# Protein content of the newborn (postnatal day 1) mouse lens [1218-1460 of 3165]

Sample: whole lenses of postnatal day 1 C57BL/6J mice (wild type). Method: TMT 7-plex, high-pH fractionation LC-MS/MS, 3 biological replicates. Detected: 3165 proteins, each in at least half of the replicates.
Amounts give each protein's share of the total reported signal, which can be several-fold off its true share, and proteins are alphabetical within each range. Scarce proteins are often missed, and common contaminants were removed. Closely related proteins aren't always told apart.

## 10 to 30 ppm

| Gene | Name |
| --- | --- |
| Aak1 | AP2-associated protein kinase 1 |
| Aarsd1 | Alanyl-tRNA editing protein Aarsd1 |
| Abcf2 | ATP-binding cassette sub-family F member 2 |
| Abi2 | Abl interactor 2 |
| Actn2 | Alpha-actinin-2 |
| Adam10 | Disintegrin and metalloproteinase domain-containing protein 10 |
| Agfg1 | Arf-GAP domain and FG repeat-containing protein 1 |
| Ahsg | Alpha-2-HS-glycoprotein |
| Akr1e2 | 1,5-anhydro-D-fructose reductase |
| Akt1 | RAC-alpha serine/threonine-protein kinase |
| Akt3/Akt1 | RAC-gamma serine/threonine-protein kinase |
| Alyref | THO complex subunit 4 |
| Anxa7 | Annexin A7 |
| Apoa4 | Apolipoprotein A-IV |
| Arfgap2 | ADP-ribosylation factor GTPase-activating protein 2 |
| Aspscr1 | Tether containing UBX domain for GLUT4 |
| Atp5mg | ATP synthase F(0) complex subunit g, mitochondrial |
| Atp6v1f | V-type proton ATPase subunit F |
| Atp6v1h | V-type proton ATPase subunit H |
| Bag6 | Large proline-rich protein BAG6 |
| Banf1 | Barrier-to-autointegration factor |
| Bclaf1 | Bcl-2-associated transcription factor 1 |
| Bpgm | Bisphosphoglycerate mutase |
| Brk1 | Protein BRICK1 |
| Bub3 | Mitotic checkpoint protein BUB3 |
| Cbx1 | Chromobox protein homolog 1 |
| Cbx5 | Chromobox protein homolog 5 |
| Ccar2 | Cell cycle and apoptosis regulator protein 2 |
| Cd2ap | CD2-associated protein |
| Cdk5rap3 | CDK5 regulatory subunit-associated protein 3 |
| Cdkn1c | Cyclin-dependent kinase inhibitor 1C |
| Celf2/Celf1 | CUGBP Elav-like family member 2 |
| Chmp1b1 | Charged multivesicular body protein 1B1 |
| Chmp2a | Charged multivesicular body protein 2a |
| Chmp5 | Charged multivesicular body protein 5 |
| Ciapin1 | Anamorsin |
| Cnpy2 | Protein canopy homolog 2 |
| Coasy | Bifunctional coenzyme A synthase |
| Comt | Catechol O-methyltransferase |
| Cope | Coatomer subunit epsilon |
| Cp | Ceruloplasmin |
| Cpne3/Cpne7 | Copine-3 |
| Crkl | Crk-like protein |
| Csnk2b | Casein kinase II subunit beta |
| Csrp1 | Cysteine and glycine-rich protein 1 |
| Cstb | Cystatin-B |
| Cstf2/Cstf2t | Cleavage stimulation factor subunit 2 |
| Ctnnd2 | Catenin delta-2 |
| Ctsb | Cathepsin B |
| Dcps | m7GpppX diphosphatase |
| Dcun1d1 | DCN1-like protein 1 |
| Ddx21 | Nucleolar RNA helicase 2 |
| Ddx46 | Probable ATP-dependent RNA helicase DDX46 |
| Dek | Protein DEK |
| Dhrs1 | Dehydrogenase/reductase SDR family member 1 |
| Dhx29 | ATP-dependent RNA helicase DHX29 |
| Dip2b | Disco-interacting protein 2 homolog B |
| Dlat | Dihydrolipoyllysine-residue acetyltransferase component of pyruvate dehydrogenase complex, mitochondrial |
| Dnajb2 | DnaJ homolog subfamily B member 2 |
| Dnajc3 | DnaJ homolog subfamily C member 3 |
| Dock5 | Dedicator of cytokinesis protein 5 |
| Ecpas | Proteasome adapter and scaffold protein ECM29 |
| Eif6 | Eukaryotic translation initiation factor 6 |
| Epdr1 | Mammalian ependymin-related protein 1 |
| Erich5 | Glutamate-rich protein 5 |
| Erlin2 | Erlin-2 |
| Etfdh | Electron transfer flavoprotein-ubiquinone oxidoreductase, mitochondrial |
| Fam98b/Fam98a | Protein FAM98B |
| Fbl | rRNA 2'-O-methyltransferase fibrillarin |
| Fermt2 | Fermitin family homolog 2 |
| Fhl1 | Four and a half LIM domains protein 1 |
| Fkbp10 | Peptidyl-prolyl cis-trans isomerase FKBP10 |
| Fkbp1a | Peptidyl-prolyl cis-trans isomerase FKBP1A |
| Gaa | Lysosomal alpha-glucosidase |
| Gclc | Glutamate--cysteine ligase catalytic subunit |
| Gfpt1 | Glutamine--fructose-6-phosphate aminotransferase [isomerizing] 1 |
| Gldc | Glycine dehydrogenase (decarboxylating), mitochondrial |
| Gnb2 | Guanine nucleotide-binding protein G(I)/G(S)/G(T) subunit beta-2 |
| Gng2 | Guanine nucleotide-binding protein G(I)/G(S)/G(O) subunit gamma-2 |
| Gorasp2 | Golgi reassembly-stacking protein 2 |
| Gsk3a/Gsk3b | Glycogen synthase kinase-3 alpha |
| Gsta4 | Glutathione S-transferase A4 |
| Gsto1 | Glutathione S-transferase omega-1 |
| Hcfc1 | Host cell factor 1 |
| Hgs | Hepatocyte growth factor-regulated tyrosine kinase substrate |
| Hibch | 3-hydroxyisobutyryl-CoA hydrolase, mitochondrial |
| Hnrnph1 | Heterogeneous nuclear ribonucleoprotein H |
| Hnrnpul2 | Heterogeneous nuclear ribonucleoprotein U-like protein 2 |
| Hspbp1 | Hsp70-binding protein 1 |
| Hspg2 | Basement membrane-specific heparan sulfate proteoglycan core protein |
| Htatsf1 | 17S U2 SnRNP complex component HTATSF1 |
| Ilk | Scaffold protein ILK |
| Ipo8 | Importin-8 |
| Ist1 | IST1 homolog |
| Khdrbs1 | KH domain-containing, RNA-binding, signal transduction-associated protein 1 |
| Klc4/Klc2 | Kinesin light chain 4 |
| Lamb1 | Laminin subunit beta-1 |
| Lamc1 | Laminin subunit gamma-1 |
| Larp1 | La-related protein 1 |
| Lgmn | Legumain |
| Lims1 | LIM and senescent cell antigen-like-containing domain protein 1 |
| Lonp1 | Lon protease homolog, mitochondrial |
| Lypla2 | Acyl-protein thioesterase 2 |
| Magoh | Protein mago nashi homolog |
| Map1s | Microtubule-associated protein 1S |
| Map6 | Microtubule-associated protein 6 |
| Mapre2 | Microtubule-associated protein RP/EB family member 2 |
| Mavs | Mitochondrial antiviral-signaling protein |
| Mcm2 | DNA replication licensing factor MCM2 |
| Mcm3 | DNA replication licensing factor MCM3 |
| Mcm4 | DNA replication licensing factor MCM4 |
| Mcm5 | DNA replication licensing factor MCM5 |
| Mcm6 | DNA replication licensing factor MCM6 |
| Me1 | NADP-dependent malic enzyme |
| Mesd | LRP chaperone MESD |
| Mlec | Malectin |
| Mri1 | Methylthioribose-1-phosphate isomerase |
| Mtch2 | Mitochondrial carrier homolog 2 |
| Mtco2 | Cytochrome c oxidase subunit 2 |
| Mxra7 | Matrix-remodeling-associated protein 7 |
| Myef2 | Myelin expression factor 2 |
| Myg1 | MYG1 exonuclease |
| Naa10 | N-alpha-acetyltransferase 10 |
| Napg | Gamma-soluble NSF attachment protein |
| Ndufb11 | NADH dehydrogenase [ubiquinone] 1 beta subcomplex subunit 11, mitochondrial |
| Ndufb5 | NADH dehydrogenase [ubiquinone] 1 beta subcomplex subunit 5, mitochondrial |
| Ndufb6 | NADH dehydrogenase [ubiquinone] 1 beta subcomplex subunit 6 |
| Ndufs1 | NADH-ubiquinone oxidoreductase 75 kDa subunit, mitochondrial |
| Ndufv1 | NADH dehydrogenase [ubiquinone] flavoprotein 1, mitochondrial |
| Nmt2/Nmt1 | Glycylpeptide N-tetradecanoyltransferase 2 |
| Nudt21 | Cleavage and polyadenylation specificity factor subunit 5 |
| Nudt5 | ADP-sugar pyrophosphatase |
| Ociad1 | OCIA domain-containing protein 1 |
| Ostf1 | Osteoclast-stimulating factor 1 |
| Oxct1 | Succinyl-CoA:3-ketoacid coenzyme A transferase 1, mitochondrial |
| Oxsr1/Stk39 | Serine/threonine-protein kinase OSR1 |
| Pacsin2 | Protein kinase C and casein kinase substrate in neurons protein 2 |
| Pacsin3 | Protein kinase C and casein kinase II substrate protein 3 |
| Paip1 | Polyadenylate-binding protein-interacting protein 1 |
| Pals2 | Protein PALS2 |
| Pcnp | PEST proteolytic signal-containing nuclear protein |
| Pdlim5 | PDZ and LIM domain protein 5 |
| Pex19 | Peroxisomal biogenesis factor 19 |
| Pfas | Phosphoribosylformylglycinamidine synthase |
| Pgm3 | Phosphoacetylglucosamine mutase |
| Pgrmc1/Pgrmc2 | Membrane-associated progesterone receptor component 1 |
| Pgrmc2 | Membrane-associated progesterone receptor component 2 |
| Pip5kl1 | Phosphatidylinositol 4-phosphate 5-kinase-like protein 1 |
| Pls3 | Plastin-3 |
| Plxnb2 | Plexin-B2 |
| Pmpcb/Uqcrc1 | Mitochondrial-processing peptidase subunit beta |
| Pnp | Purine nucleoside phosphorylase |
| Ppil1 | Peptidyl-prolyl cis-trans isomerase-like 1 |
| Ppm1b | Protein phosphatase 1B |
| Ppm1g | Protein phosphatase 1G |
| Ppp1r14b | Protein phosphatase 1 regulatory subunit 14B |
| Ppp2ca | Serine/threonine-protein phosphatase 2A catalytic subunit alpha isoform |
| Prelid1 | PRELI domain-containing protein 1, mitochondrial |
| Prkca/Prkcd | Protein kinase C alpha type |
| Prox1 | Prospero homeobox protein 1 |
| Prpf6/Eif5b | Pre-mRNA-processing factor 6 |
| Prpsap1/Prpsap2 | Phosphoribosyl pyrophosphate synthase-associated protein 1 |
| Ptgr2 | Prostaglandin reductase 2 |
| Pxdn | Peroxidasin homolog |
| Rab18 | Ras-related protein Rab-18 |
| Rab5a | Ras-related protein Rab-5A |
| Rai14 | Ankycorbin |
| Raly | RNA-binding protein Raly |
| Rbm14 | RNA-binding protein 14 |
| Rbm25 | RNA-binding protein 25 |
| Rbm3 | RNA-binding protein 3 |
| Rbm38 | RNA-binding protein 38 |
| Rbm8a | RNA-binding protein 8A |
| Reep5 | Receptor expression-enhancing protein 5 |
| Ric8a | Chaperone Ric-8A |
| Rida | 2-iminobutanoate/2-iminopropanoate deaminase |
| Rnf114 | E3 ubiquitin-protein ligase RNF114 |
| Rnpep | Aminopeptidase B |
| Rrm1 | Ribonucleoside-diphosphate reductase large subunit |
| Safb | Scaffold attachment factor B1 |
| Sarnp | SAP domain-containing ribonucleoprotein |
| Scd2 | Stearoyl-CoA desaturase 2 |
| Sdk2 | Protein sidekick-2 |
| Sec16a | Protein transport protein Sec16A |
| Sec61a1 | Protein transport protein Sec61 subunit alpha isoform 1 |
| Selenow | Selenoprotein W |
| Setd3 | Actin-histidine N-methyltransferase |
| Setd7 | Histone-lysine N-methyltransferase SETD7 |
| Sf1 | Splicing factor 1 |
| Sf3a3 | Splicing factor 3A subunit 3 |
| Sh3glb2 | Endophilin-B2 |
| Skt | Sickle tail protein |
| Smap1 | Stromal membrane-associated protein 1 |
| Smarce1 | SWI/SNF-related matrix-associated actin-dependent regulator of chromatin subfamily E member 1 |
| Smc1a | Structural maintenance of chromosomes protein 1A |
| Smc3 | Structural maintenance of chromosomes protein 3 |
| Snap47 | Synaptosomal-associated protein 47 |
| Snrpa1 | U2 small nuclear ribonucleoprotein A' |
| Snrpb2/Snrpa | U2 small nuclear ribonucleoprotein B'' |
| Snrpd1 | Small nuclear ribonucleoprotein Sm D1 |
| Snrpd3 | Small nuclear ribonucleoprotein Sm D3 |
| Snrpg | Small nuclear ribonucleoprotein G |
| Snta1 | Alpha-1-syntrophin |
| Sod2 | Superoxide dismutase [Mn], mitochondrial |
| Spcs2 | Signal peptidase complex subunit 2 |
| Srp68 | Signal recognition particle subunit SRP68 |
| Srprb | Signal recognition particle receptor subunit beta |
| Srsf5 | Serine/arginine-rich splicing factor 5 |
| Ssr2 | Translocon-associated protein subunit beta |
| Strip1 | Striatin-interacting protein 1 |
| Surf4 | Surfeit locus protein 4 |
| Tbc1d15 | TBC1 domain family member 15 |
| Tcea1 | Transcription elongation factor A protein 1 |
| Tcerg1 | Transcription elongation regulator 1 |
| Tfam | Transcription factor A, mitochondrial |
| Tia1/Tial1 | Cytotoxic granule associated RNA binding protein TIA1 |
| Timm8b | Mitochondrial import inner membrane translocase subunit Tim8 B |
| Tmed9/Tmed4 | Transmembrane emp24 domain-containing protein 9 |
| Tnpo2 | Transportin-2 |
| Tnpo3 | Transportin-3 |
| Top1 | DNA topoisomerase 1 |
| Tpp1 | Tripeptidyl-peptidase 1 |
| Ttll12 | Tubulin--tyrosine ligase-like protein 12 |
| Tubb3/Tubb6 | Tubulin beta-3 chain |
| Txndc17 | Thioredoxin domain-containing protein 17 |
| Txndc9 | Thioredoxin domain-containing protein 9 |
| Ube2h | Ubiquitin-conjugating enzyme E2 H |
| Ube3a | Ubiquitin-protein ligase E3A |
| Ubl4a | Ubiquitin-like protein 4A |
| Ubqln1/Ubqln2 | Ubiquilin-1 |
| Uchl5 | Ubiquitin carboxyl-terminal hydrolase isozyme L5 |
| Ufl1 | E3 UFM1-protein ligase 1 |
| Umps | Uridine 5'-monophosphate synthase |
| Urod | Uroporphyrinogen decarboxylase |
| Vdac3 | Non-selective voltage-gated ion channel VDAC3 |
| Vta1 | Vacuolar protein sorting-associated protein VTA1 homolog |
| Washc2 | WASH complex subunit 2 |
| Wdr77 | Methylosome protein WDR77 |
| Wdr82 | WD repeat-containing protein 82 |
| Wipi2 | WD repeat domain phosphoinositide-interacting protein 2 |
| Wnk1 | Serine/threonine-protein kinase WNK1 |
| Ybx1 | Y-box-binding protein 1 |
| Zwint | Outer kinetochore KNL1 complex subunit ZWINT |